## Drosophila melanogaster tnc, Tenectin isoform 1 [D0UGE6]

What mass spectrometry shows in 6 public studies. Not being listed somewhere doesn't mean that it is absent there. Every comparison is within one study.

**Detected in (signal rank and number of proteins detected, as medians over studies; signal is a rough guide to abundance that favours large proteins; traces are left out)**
- flight muscle; no. 970 of 2200 (1 study)
- head; no. 2000 of 5800 (2 studies, 850 to 3100)
- prepupa; no. 3500 of 6900 (1 study)
- testis; no. 3400 of 5700 (1 study)

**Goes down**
- salm knockdown vs wild type [indirect flight muscles of adult Drosophila melanogaster]: 2.5× (n=2)

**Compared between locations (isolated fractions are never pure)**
- jump muscle vs flight muscle [Drosophila melanogaster]: 2.7× lower (n=2)